# Glycine max LOC100791001 (Uncharacterized protein)

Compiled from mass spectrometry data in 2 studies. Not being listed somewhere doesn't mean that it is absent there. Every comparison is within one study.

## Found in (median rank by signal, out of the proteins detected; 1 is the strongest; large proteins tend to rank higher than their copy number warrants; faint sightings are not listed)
  radicle [no. 790 of 3100 (1 study)]
  root [no. 1400 of 5500 (1 study)]

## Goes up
  roots including hypocotyl of 4-day-old soybean seedlings, cultivar Enrei | flooding (2 days) vs non-flooded, in wild type | 1.9x (n=3)